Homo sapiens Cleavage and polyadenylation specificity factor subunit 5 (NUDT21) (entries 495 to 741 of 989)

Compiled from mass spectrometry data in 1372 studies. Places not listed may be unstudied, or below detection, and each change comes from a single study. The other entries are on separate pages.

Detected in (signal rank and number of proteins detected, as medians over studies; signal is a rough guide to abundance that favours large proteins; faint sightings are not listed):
- colon: #1000 of 4300 (8 studies, middle half 970 to 1200)
- MDA-MB-436 cells: #650 of 1600 (1 study)
- HaCaT cells: #800 of 2500 (9 studies, middle half 600 to 870)
- cancer-associated fibroblasts: #1300 of 6700 (2 studies, 760 to 1900)
- gingival epithelial cells: #540 of 1100 (1 study)
- MKN cells: #760 of 2200 (1 study)
- 786-O cells: #700 of 1900 (2 studies, 560 to 840)
- iPSC-derived neuronal cells: #1400 of 7600 (1 study)
- kidney tubules: #1100 of 5000 (1 study)
- OKF6/TERT1 cells: #1000 of 4100 (1 study)
- LM3 cells: #1200 of 5300 (1 study)
- MCF10A cells: #1100 of 4500 (10 studies, middle half 920 to 1300)
- foreskin fibroblasts: #890 of 3000 (3 studies, 580 to 2400)
- pancreatic stroma: #1200 of 5300 (1 study)
- esophageal epithelium: #820 of 2500 (1 study)
- colon mucosa: #1000 of 3700 (4 studies, 580 to 1300)
- colorectal tumor: #1000 of 4000 (5 studies, 450 to 1100)
- skin organoid epidermis: #1400 of 7100 (1 study)
- Capan-2 cells: #810 of 2400 (3 studies, 710 to 1100)
- thyroid: #750 of 2000 (2 studies, 710 to 790)
- trophectoderm stem cells: #910 of 3000 (1 study)
- MRC-5 cells: #1100 of 4700 (2 studies, 790 to 1500)
- 451Lu cells: #1000 of 4000 (1 study)
- enteroids: #1300 of 6300 (1 study)
- HFFF-TERT fibroblasts (Homo sapiens with human cytomegalovirus): #1300 of 5800 (1 study)
- differentiated neural progenitor cells: #1300 of 5900 (1 study)
- mature monocyte-derived dendritic cells: #1000 of 3800 (1 study)
- A549-hACE2 cells: #1400 of 6700 (1 study)
- fibroblasts (Homo sapiens with Human betaherpesvirus 5): #1400 of 6900 (1 study)
- OCI-Ly1 cells: #1500 of 7900 (1 study)
- SiHa cells (Homo sapiens with Human papillomavirus type 16): #1100 of 3900 (1 study)
- A549-hACE2 cells (Homo sapiens with Severe acute respiratory syndrome coronavirus 2): #1400 of 6700 (1 study)
- JJN-3 cells: #1600 of 8400 (1 study)
- dermal lymphatic endothelial cells: #1200 of 4600 (1 study)
- N/TERT keratinocytes: #1200 of 4700 (1 study)
- retina: #1100 of 4100 (2 studies, 1000 to 1200)
- brainstem organoids: #930 of 3000 (1 study)
- colorectal adenoma: #1200 of 5200 (2 studies, 1100 to 1400)
- mammary epithelial and breast cancer cell lines: #1100 of 4300 (1 study)
- craniopharyngioma: #1000 of 3600 (1 study)
- neutrophils: #950 of 3100 (4 studies, 820 to 1500)
- iPSC-derived macrophages: #1200 of 4500 (4 studies, 820 to 1600)
- occipital cortex: #1100 of 3800 (1 study)
- HPAF-II cells: #1100 of 3800 (2 studies, 930 to 1200)
- esophagus: #1200 of 4600 (4 studies, 590 to 1500)
- HEK293T cells (Homo sapiens with Human immunodeficiency virus 1): #480 of 800 (1 study)
- RC-K8 cells: #1500 of 7800 (1 study)
- cancer cell lines: #1400 of 6900 (2 studies, 1200 to 1700)
- pancreatic neuroendocrine neoplasm: #1400 of 7000 (1 study)
- iPSC-derived skeletal muscle cells: #590 of 1200 (1 study)
- Hs 766T cells: #860 of 2400 (2 studies, 790 to 920)
- cerebellum: #1100 of 3700 (5 studies, 690 to 2300)
- Huh-7 Lunet cells: #910 of 2700 (1 study)
- hepatocyte-like cells: #1000 of 3300 (1 study)
- metastatic tumor: #800 of 2100 (1 study)
- RCC4 cells: #1400 of 6300 (1 study)
- peripheral blood mononuclear cells: #1400 of 5900 (5 studies, 410 to 2000)
- hepatic stellate cells: #1400 of 6400 (1 study)
- blood neutrophils: #1000 of 3500 (10 studies, middle half 980 to 1300)
- podocytes: #920 of 2700 (2 studies, 690 to 1100)
- pancreas: #1100 of 3600 (6 studies, 440 to 1700)
- exocrine pancreas parenchyma: #880 of 2500 (1 study)
- monocyte-derived macrophages: #1300 of 5700 (7 studies, 590 to 2900)
- naive B cells: #1000 of 3300 (2 studies, 950 to 1100)
- bone marrow mesenchymal stem cells: #1100 of 4000 (3 studies, 130 to 1600)
- transplanted colon organoids: #1200 of 4700 (1 study)
- neuroepithelial stem cells: #1000 of 3200 (1 study)
- macrophages: #1100 of 3600 (2 studies, 960 to 1200)
- intracellular in epithelial cells (Pseudomonas aeruginosa with Homo sapiens): #1200 of 4200 (1 study)
- PANC-1 and stellate cell co-culture: #840 of 2200 (1 study)
- pancreatic tumor epithelium: #1000 of 3200 (1 study)
- pancreatic islets: #1200 of 4700 (3 studies, 830 to 1500)
- iPSC-derived astrocytes: #1500 of 6800 (4 studies, 1200 to 1600)
- HPDE cells: #920 of 2500 (1 study)
- KGN cells: #1200 of 4100 (3 studies, 680 to 1200)
- trophoblast stem cells: #1300 of 5200 (2 studies, 750 to 1900)
- HMEC-1 cells: #1100 of 3300 (1 study)
- NALM-6 cells: #1700 of 8100 (1 study)
- lung: #1100 of 3400 (9 studies, middle half 980 to 1400)
- myoblasts: #950 of 2700 (2 studies, 680 to 1200)
- Hep3B2.1-7 cells: #1500 of 6600 (1 study)
- granulosa cells: #1200 of 4000 (4 studies, 860 to 1300)
- air-liquid interface bronchial epithelial cultures (Homo sapiens with Rhinovirus C): #810 of 1900 (1 study)
- C1R cells: #880 of 2200 (1 study)
- intestinal epithelial cell monolayers: #1400 of 5500 (1 study)
- H226 cells: #1000 of 3100 (1 study)
- lung airway cells: #720 of 1500 (1 study)
- thymus: #1000 of 3100 (1 study)
- temporal cortex: #1400 of 5300 (1 study)
- bladder cancer cell lines: #1300 of 4900 (1 study)
- MRC-5 cells (Homo sapiens with Simian adenovirus Y25 with Severe acute respiratory syndrome coronavirus 2): #1400 of 5900 (1 study)
- mature monocyte-derived dendritic cells (Homo sapiens with human herpesvirus 1): #1200 of 3800 (1 study)
- ovarian carcinoma: #1300 of 4400 (1 study)
- placenta barrier model: #1600 of 7000 (1 study)
- hTERT RPE-1 cells: #1700 of 7800 (2 studies, 1300 to 2100)
- bone marrow plasma cells: #1200 of 3900 (1 study)
- ABC-1 cells: #1100 of 3300 (1 study)
- dermal microvascular endothelial cells: #1600 of 6700 (2 studies, 740 to 2400)
- oral squamous cell carcinoma: #1300 of 4600 (1 study)
- MCF7 and T47D cells: #1600 of 7400 (1 study)
- placenta: #960 of 2500 (1 study)
- mesenchymal stem cells: #1300 of 4800 (4 studies, 740 to 3100)
- pheochromocytoma cells: #1200 of 3600 (1 study)
- cholangiocytes: #1700 of 7500 (1 study)
- mature monocyte-derived dendritic cells (Homo sapiens with human herpesvirus 2): #1200 of 3800 (1 study)
- brain: #1300 of 4900 (4 studies, 900 to 1400)
- OE33 cells: #1300 of 4600 (2 studies, 1100 to 1500)
- gastric tumor tissue immune cells: #780 of 1600 (1 study)
- thyroid gland: #1200 of 4100 (2 studies, 1000 to 1500)
- SU-DIPGXIII cells: #990 of 2600 (1 study)
- intestinal organoid monolayers (Homo sapiens with microbial community): #1500 of 6300 (1 study)
- CFPAC-1 cells: #900 of 2200 (2 studies, 840 to 970)
- pancreatic tumor: #1400 of 5100 (4 studies, 960 to 2000)
- epidermal keratinocytes: #1100 of 3400 (2 studies, 1000 to 1200)
- monocyte-derived mature dendritic cells: #1200 of 3900 (1 study)
- EBC-1 cells: #1400 of 5000 (2 studies, 810 to 1900)
- MNT-1 cells: #1500 of 5800 (2 studies, 830 to 2100)
- meninges: #1000 of 2800 (2 studies, 680 to 1400)
- monocyte-derived mature dendritic cells (Homo sapiens with Human alphaherpesvirus 1): #1200 of 3900 (1 study)
- kidney tubular epithelial cells: #1900 of 9200 (1 study)
- H460 cells: #1400 of 4800 (2 studies, 1300 to 1400)
- lung alveoli: #810 of 1700 (1 study)
- monocyte-derived mature dendritic cells (Homo sapiens with Human alphaherpesvirus 2): #1200 of 3900 (1 study)
- bone marrow mesenchymal stromal cells: #1400 of 4800 (2 studies, 1100 to 1600)
- skin mast cells: #1100 of 2900 (1 study)
- B cells: #1100 of 2900 (3 studies, 790 to 2600)
- ovary: #1200 of 3600 (2 studies, 1100 to 1300)
- Huh7 cells (Homo sapiens with Poliovirus): #840 of 1800 (1 study)
- meibomian gland carcinoma cells: #1200 of 3800 (1 study)
- BJ fibroblasts: #990 of 2500 (1 study)
- fibroblasts (Homo sapiens with human cytomegalovirus): #1600 of 6600 (1 study)
- epidermis: #950 of 2300 (3 studies, 800 to 1200)
- lung microvascular endothelial cells: #1400 of 4600 (1 study)
- nasal mucosa: #1300 of 4000 (1 study)
- bronchial epithelial cells: #1400 of 4600 (2 studies, 1200 to 1600)
- BxPC-3 cells: #1200 of 3300 (3 studies, 760 to 1200)
- UPMD2 cells: #1100 of 3200 (1 study)
- adipose tissue mast cells: #1100 of 3000 (1 study)
- keratinocytes: #1300 of 4100 (6 studies, 990 to 2000)
- iPSC-derived microglia: #1400 of 4800 (4 studies, 650 to 2800)
- MFM223 and MDA-MB-231 cells: #1700 of 6900 (1 study)
- cardiac fibroblasts: #1200 of 3200 (2 studies, 1100 to 1200)
- cerebellar cortex: #790 of 1500 (1 study)
- bronchial epithelial cells (Homo sapiens with Severe acute respiratory syndrome coronavirus 2): #1500 of 5400 (1 study)
- PC-3 and PC-3M cells: #1000 of 2600 (1 study)
- RD cells (Homo sapiens with Enterovirus A71): #1000 of 2600 (1 study)
- synovial fibroblasts: #1600 of 6000 (1 study)
- MEL202 R625G-DEG cells: #1800 of 7900 (1 study)
- trigeminal ganglion: #980 of 2300 (1 study)
- synovial membrane: #1700 of 7000 (1 study)
- ovarian clear cell carcinoma cells: #1600 of 6100 (1 study)
- mature scar: #780 of 1400 (1 study)
- tumor: #1600 of 6200 (1 study)
- bronchial epithelial cells (Homo sapiens with Severe acute respiratory syndrome-related coronavirus): #1500 of 5400 (1 study)
- 92-1 cells: #1100 of 2900 (1 study)
- monocytes: #1100 of 2900 (4 studies, 810 to 1500)
- frontal cortex: #1300 of 3700 (5 studies, 1000 to 1700)
- NCI-H292 cells: #940 of 2000 (1 study)
- mesangial cells: #1700 of 6800 (1 study)
- pancreatic ductal adenocarcinoma cells: #800 of 1400 (1 study)
- HGEK-16 gingival keratinocytes (Homo sapiens with Aggregatibacter aphrophilus with Aggregatibacter actinomycetemcomitans): #1200 of 3300 (1 study)
- HGEK-16 gingival keratinocytes (Homo sapiens with Aggregatibacter aphrophilus): #1200 of 3300 (1 study)
- HGEK-16 gingival keratinocytes: #1200 of 3100 (1 study)
- gingiva: #820 of 1400 (1 study)
- myotubes: #1100 of 2500 (3 studies, 600 to 1500)
- A-498 cells: #1600 of 5300 (2 studies, 920 to 2300)
- NCI-H838 cells: #1200 of 3100 (1 study)
- SW480 and SW620 cells: #1300 of 3700 (1 study)
- dental pulp stem cells: #1500 of 4400 (1 study)
- myoblasts (Homo sapiens with Zika virus): #1300 of 3300 (1 study)
- SNU-423 cells: #1800 of 6600 (1 study)
- HFFF-TERT fibroblasts (Homo sapiens with Vaccinia virus): #1800 of 6900 (2 studies, 1200 to 2500)
- RMG-1 cells: #1100 of 2500 (1 study)
- HGEK-16 gingival keratinocytes (Homo sapiens with Aggregatibacter actinomycetemcomitans): #1300 of 3300 (1 study)
- high-grade glioma: #1300 of 3500 (2 studies, 850 to 1800)
- sputum: #1100 of 2600 (1 study)
- breast: #1500 of 4200 (4 studies, 770 to 2700)
- MCF7-TR cells: #1300 of 3100 (1 study)
- HFFF-TERT fibroblasts: #1900 of 6900 (2 studies, 1200 to 2600)
- RERF-LC-KJ cells: #1300 of 3300 (1 study)
- CD8+ T cell clones: #1200 of 2800 (1 study)
- HepaRG cells: #1100 of 2200 (3 studies, 840 to 1500)
- WM-266-4 cells: #1100 of 2500 (1 study)
- differentiated neurons: #1300 of 3200 (1 study)
- HFFF2 cells (Homo sapiens with Human betaherpesvirus 5): #1900 of 6800 (1 study)
- H1944 cells: #1200 of 2700 (1 study)
- myospheres: #1100 of 2500 (1 study)
- liver: #1600 of 4800 (18 studies, middle half 1400 to 1900)
- duodenum: #890 of 1500 (1 study)
- TEX cells: #1900 of 6800 (1 study)
- kidney: #1300 of 3100 (6 studies, 710 to 1600)
- skin-derived mast cells: #1500 of 4100 (1 study)
- glomeruli: #1400 of 3800 (2 studies, 1000 to 1800)
- AML blasts: #1800 of 5800 (2 studies, 560 to 3000)
- Patu-T cells: #1200 of 2800 (1 study)
- olfactory bulb: #1200 of 2700 (1 study)
- paraganglioma: #1400 of 3500 (1 study)
- brown adipocytes: #1300 of 3100 (1 study)
- primary hepatocytes: #1800 of 5400 (2 studies, 1700 to 1800)
- temporal lobe: #1500 of 3800 (1 study)
- C-33 A cells: #880 of 1400 (1 study)
- parietal cortex: #1500 of 3700 (1 study)
- iPSC-derived cortical neurons: #1800 of 5500 (2 studies, 500 to 3000)
- oral squamous cell carcinoma tissue: #1000 of 1700 (1 study)
- olfactory neuroepithelial cells: #1300 of 2900 (1 study)
- HFF cells infected with parasites (Toxoplasma gondii with Homo sapiens): #1500 of 4000 (1 study)
- cardiac microtissue: #1400 of 3300 (1 study)
- tumor interstitial fluid: #1200 of 2200 (1 study)
- LM2 cells: #2100 of 7400 (1 study)
- ReN-derived astrocytes: #1200 of 2300 (1 study)
- cerebral cortex: #1800 of 5500 (5 studies, 1500 to 2700)
- ascending colon: #1200 of 2300 (1 study)
- colon goblet cells: #2100 of 6800 (1 study)
- osteoblasts: #2100 of 7100 (1 study)
- iris: #1300 of 2800 (1 study)
- cartilage chondrocytes: #1400 of 3100 (1 study)
- aortic smooth muscle cells: #1800 of 5300 (1 study)
- gastric tumor tissue: #990 of 1500 (1 study)
- heart left ventricle: #2100 of 6800 (2 studies, 2000 to 2200)
- glioblastoma tumor: #1500 of 3100 (1 study)
- BeWo b30 cells: #1600 of 4000 (1 study)
- honeycomb cyst airway: #1500 of 3500 (1 study)
- SUIT-2.028 cells: #1100 of 1700 (1 study)
- monocyte-derived dendritic cells: #1200 of 2100 (1 study)
- coronary artery smooth muscle cells: #1600 of 3600 (2 studies, 1400 to 1700)
- myocardium: #1400 of 2800 (1 study)
- epithelial cells: #1400 of 2900 (1 study)
- gingival crevicular fluid (Homo sapiens with microbial community): #1300 of 2500 (1 study)
- HFF-1 cells (Homo sapiens with Monkeypox virus): #1500 of 3000 (1 study)
- hepatocytes: #1600 of 3500 (7 studies, 1300 to 1900)
- skin: #1600 of 3400 (9 studies, middle half 1400 to 1700)
- prefrontal cortex: #1900 of 5100 (2 studies, 590 to 3300)
- QH cells: #1600 of 3500 (1 study)
- subcutaneous adipose tissue: #1900 of 4800 (2 studies, 1600 to 2200)
- heart: #1700 of 3600 (4 studies, 1100 to 2800)
- fibroblasts (Homo sapiens with Murine respirovirus): #2400 of 7300 (1 study)
- fibroblastic foci: #1200 of 2000 (2 studies, 750 to 1700)
- lymph node: #1200 of 2000 (1 study)
- entorhinal cortex: #1900 of 4800 (1 study)
- prostate: #1400 of 2500 (3 studies, 960 to 1800)
- skeletal muscle myotubes: #1600 of 3400 (2 studies, 1400 to 1800)
- anterior lens capsule: #2100 of 5500 (1 study)
- middle temporal gyrus: #1600 of 3200 (1 study)
- carotid atherosclerotic plaque: #1900 of 4400 (1 study)
- HFFF2 cells: #2300 of 6700 (1 study)
- naive pluripotent stem cells: #1900 of 4300 (1 study)
- bile duct: #2000 of 4600 (1 study)